## Macaca mulatta THBS3 (Thrombospondin 3)

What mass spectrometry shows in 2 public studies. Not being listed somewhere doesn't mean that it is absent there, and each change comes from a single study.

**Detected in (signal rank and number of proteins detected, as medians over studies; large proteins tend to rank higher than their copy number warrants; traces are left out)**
ileocecum [no. 1600 of 5300 (1 study)]
cecum [no. 3600 of 6500 (1 study)]
pituitary gland [no. 4100 of 7200 (1 study)]
fallopian tube [no. 4400 of 6400 (1 study)]

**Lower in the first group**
albumin-depleted amniotic fluid from pregnant rhesus macaques | gestation day 110 vs day 85 | 3.9× (n=7)
albumin-depleted amniotic fluid from pregnant rhesus macaques | gestation day 135 vs day 85 | 4.2× (n=7)